## LDBPK_151070, NAD-specific glutamate dehydrogenase in Leishmania donovani

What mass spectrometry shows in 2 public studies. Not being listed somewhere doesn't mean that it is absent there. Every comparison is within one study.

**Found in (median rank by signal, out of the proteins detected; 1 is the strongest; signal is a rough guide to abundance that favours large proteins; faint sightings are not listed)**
cultured cells; rank 64 of 5800 (2 studies, 36 to 91)
axenic amastigotes; rank 500 of 2500 (1 study)

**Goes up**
48 h spermidine starvation vs spermidine-supplemented 0 h [Leishmania donovani spermidine synthase deletion (del-spdsyn) promastigotes]: 1.3x (n=3)